# LOC516355 – Luc7-like protein, Bos taurus

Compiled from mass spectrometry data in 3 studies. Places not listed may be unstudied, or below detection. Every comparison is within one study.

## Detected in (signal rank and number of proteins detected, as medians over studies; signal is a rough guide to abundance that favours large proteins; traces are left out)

  anterior pituitary | no. 1300 of 3800 (1 study)
  testis | no. 1500 of 4400 (1 study)
  submandibular gland | no. 2000 of 3100 (1 study)